# Metabolites identified in pooled tissues of Gardenia jasminoides by LC-MS/MS

Gardenia jasminoides, the Cape jasmine, is an evergreen shrub whose fruit is used in traditional Chinese medicine and as a source of yellow dye. The plant is known for iridoid glycosides such as geniposide and for crocin pigments. Material from several of its tissues was analysed by liquid chromatography with tandem mass spectrometry, and compounds were named by matching fragment spectra to reference libraries.

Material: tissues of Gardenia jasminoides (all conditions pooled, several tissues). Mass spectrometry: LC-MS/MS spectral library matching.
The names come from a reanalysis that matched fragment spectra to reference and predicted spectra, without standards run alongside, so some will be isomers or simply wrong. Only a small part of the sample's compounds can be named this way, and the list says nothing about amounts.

- 3'-AMP
- 3-O-Feruloylquinic acid
- 5'-Methylthioadenosine
- Adenine
- Choline
- Citric acid
- Dehydroascorbic acid
- Dihydrokaempferol
- Glutamic acid
- Loliolide
- Malic acid
- N-Acetylphenylalanine
- N6-Threonylcarbamoyladenosine
- Nicotinamide riboside
- Phloretin
- Quinic acid
- Riboflavin

The identifications combine central metabolites such as citric, malic, quinic and glutamic acid with nucleosides and phenolics, including 3-O-feruloylquinic acid, dihydrokaempferol and phloretin. The iridoids and crocins typical of gardenia do not appear among these identifications, which may reflect what the spectral libraries cover rather than their absence from the plant.